Human plasma lipids 2 hours after a control fat meal compared with fasting baseline

Healthy adults ate a test meal made with a control fat, a blend of corn, safflower, sunflower and olive oils; this meal served as the comparison for a borage oil meal rich in gamma-linolenic acid. Plasma taken 2 hours after the meal is compared with plasma taken just before it. Lipids were measured by reversed-phase LC and QTOF mass spectrometry in positive ion mode.

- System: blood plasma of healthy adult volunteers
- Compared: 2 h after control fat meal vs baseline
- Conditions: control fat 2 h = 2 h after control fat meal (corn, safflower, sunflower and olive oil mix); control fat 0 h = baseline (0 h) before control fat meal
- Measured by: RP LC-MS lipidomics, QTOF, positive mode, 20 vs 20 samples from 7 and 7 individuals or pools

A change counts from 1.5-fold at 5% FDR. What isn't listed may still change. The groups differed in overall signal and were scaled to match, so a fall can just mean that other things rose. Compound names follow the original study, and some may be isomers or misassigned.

Of 267 compounds tested, 25 were higher and none lower in “control fat 2 h” than in “control fat 0 h”.

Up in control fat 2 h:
{"name": "TG 42:2", "fold_change": "230-fold", "replicates_agreeing": "20/20", "q": 0.002}
{"name": "TG 48:5", "fold_change": "67-fold", "replicates_agreeing": "20/20", "q": 0.01}
{"name": "TG 42:3", "fold_change": "46-fold", "replicates_agreeing": "20/20", "q": 0.03}
{"name": "TG 42:1", "fold_change": "35-fold", "replicates_agreeing": "20/20", "q": 0.002}
{"name": "TG 40:1", "fold_change": "32-fold", "replicates_agreeing": "20/20", "q": 0.004}
{"name": "TG 46:4", "fold_change": "30-fold", "replicates_agreeing": "20/20", "q": 0.02}
{"name": "TG 44:2", "fold_change": "23-fold", "replicates_agreeing": "20/20", "q": 0.01}
{"name": "TG 48:4", "fold_change": "22-fold", "replicates_agreeing": "20/20", "q": 0.01}
{"name": "TG 59:3", "fold_change": "12-fold", "replicates_agreeing": "20/20", "q": 0.01}
{"name": "TG 46:2", "fold_change": "12-fold", "replicates_agreeing": "20/20", "q": 0.01}
{"name": "TG 46:3", "fold_change": "11-fold", "replicates_agreeing": "20/20", "q": 0.02}
{"name": "TG 40:0", "fold_change": "9.8-fold", "replicates_agreeing": "20/20", "q": 0.002}
{"name": "TG 44:1", "fold_change": "9.3-fold", "replicates_agreeing": "20/20", "q": 0.01}
{"name": "TG 48:3", "fold_change": "7.8-fold", "replicates_agreeing": "20/20", "q": 0.01}
{"name": "TG 60:3", "fold_change": "7.3-fold", "replicates_agreeing": "20/20", "q": 0.05}
{"name": "TG 58:3", "fold_change": "7.2-fold", "replicates_agreeing": "20/20", "q": 0.03}
{"name": "TG 46:1", "fold_change": "6.4-fold", "replicates_agreeing": "20/20", "q": 0.02}
{"name": "TG 58:2", "fold_change": "5.2-fold", "replicates_agreeing": "20/20", "q": 0.02}
{"name": "TG 42:0", "fold_change": "5.1-fold", "replicates_agreeing": "20/20", "q": 0.01}
{"name": "TG 56:2", "fold_change": "4.1-fold", "replicates_agreeing": "20/20", "q": 0.01}
{"name": "TG 44:0", "fold_change": "3.9-fold", "replicates_agreeing": "20/20", "q": 0.02}
{"name": "TG 56:1", "fold_change": "3.8-fold", "replicates_agreeing": "20/20", "q": 0.02}
{"name": "TG 60:2", "fold_change": "3.7-fold", "replicates_agreeing": "20/20", "q": 0.04}
{"name": "TG 54:4", "fold_change": "2.6-fold", "replicates_agreeing": "20/20", "q": 0.03}
{"name": "TG 59:2", "fold_change": "2.5-fold", "replicates_agreeing": "20/20", "q": 0.03}

Triglycerides rise, led by short and medium-chain species such as TG 42:2, TG 48:5 and TG 40:1. These are not typical of seed oils, and they also rise after the borage oil meal, so they likely come from the meal's other ingredients. The 20 samples per group are repeat test days from 7 volunteers, not 20 independent individuals.